== Methanococcus maripaludis CBS domain-containing protein (MMP0278) [Q6M0J2] ==

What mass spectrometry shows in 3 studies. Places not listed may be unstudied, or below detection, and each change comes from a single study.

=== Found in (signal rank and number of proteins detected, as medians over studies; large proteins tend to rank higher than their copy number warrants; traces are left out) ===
cultured cells | no. 340 of 730 (3 studies, 270 to 380)
cultured cells (Methanococcus maripaludis with Desulfovibrio vulgaris) | no. 1600 of 3000 (1 study)

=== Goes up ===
HR2 coculture sample 300 vs ancestral coculture — syntrophic coculture of Methanococcus maripaludis and Desulfovibrio vulgaris — 1.6-fold (n=5)
HR2 coculture sample 1000 vs ancestral coculture — syntrophic coculture of Methanococcus maripaludis and Desulfovibrio vulgaris — 1.9-fold (n=5)